# FUN14 domain containing 2 (FUNDC2), Equus caballus

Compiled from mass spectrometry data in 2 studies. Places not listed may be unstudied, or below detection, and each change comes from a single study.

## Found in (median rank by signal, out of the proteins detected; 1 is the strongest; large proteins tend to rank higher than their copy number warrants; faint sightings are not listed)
- right ventricle — #770 of 4600 (1 study)
- left atrium — #930 of 4500 (1 study)
- left ventricle — #1000 of 4500 (1 study)
- superficial digital flexor tendon — #1100 of 4600 (1 study)
- deep digital flexor tendon — #1200 of 3900 (1 study)
- common digital extensor tendon — #1300 of 3800 (1 study)
- right atrium — #1400 of 4800 (1 study)